## IGFBP2, Insulin-like growth factor-binding protein 2, Macaca mulatta

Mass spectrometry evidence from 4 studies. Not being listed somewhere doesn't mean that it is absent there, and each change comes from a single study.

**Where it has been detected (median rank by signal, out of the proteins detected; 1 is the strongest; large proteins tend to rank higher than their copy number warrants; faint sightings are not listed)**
- cerebrospinal fluid: no. 38 of 750 (1 study)
- aqueous humor: no. 86 of 170 (1 study)
- pituitary gland: no. 820 of 7200 (1 study)
- fallopian tube: no. 2200 of 6400 (1 study)
- aortic arch: no. 2200 of 4800 (1 study)
- femoral artery: no. 2300 of 3500 (1 study)
- spleen: no. 3300 of 6400 (1 study)
- thyroid gland: no. 3100 of 5000 (1 study)
- carotid artery: no. 3000 of 4500 (1 study)
- stomach: no. 4600 of 6600 (1 study)

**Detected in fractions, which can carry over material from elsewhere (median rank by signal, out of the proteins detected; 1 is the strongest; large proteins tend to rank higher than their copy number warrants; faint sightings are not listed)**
- amniotic fluid, depleted of abundant proteins: no. 41 of 1300 (1 study)

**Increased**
- elderly (23-27 years) vs juvenile (3 years) — aortic arch of female rhesus macaques — 3.5-fold (n=4)
- elderly (23-27 years) vs young adult (7-8 years) — aortic arch of female rhesus macaques — 2.4-fold (n=4)

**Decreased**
- rejection ongoing vs surviving non-rejected graft — aqueous humor of rhesus macaques with porcine corneal xenografts — 2.1-fold (n=5)
- graft rejection vs surviving non-rejected graft — aqueous humor of rhesus macaques with porcine corneal xenografts — 2.6-fold (n=5)